## atic.L, AICAR transformylase/inosine monophosphate cyclohydrolase, Xenopus laevis [Q3KQ54]

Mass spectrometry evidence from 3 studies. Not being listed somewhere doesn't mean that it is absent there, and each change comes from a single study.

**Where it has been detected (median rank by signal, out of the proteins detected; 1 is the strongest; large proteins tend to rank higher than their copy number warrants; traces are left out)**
• D11 blastomere	rank 120 of 430 (1 study)
• animal cap blastomeres	rank 220 of 740 (1 study)

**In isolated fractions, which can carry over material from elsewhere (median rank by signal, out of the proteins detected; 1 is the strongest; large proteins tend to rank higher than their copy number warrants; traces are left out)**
• D11 blastomere, aspirated subcellular portion	rank 98 of 1200 (1 study)
• egg extract, sucrose gradient fraction	rank 460 of 2000 (1 study)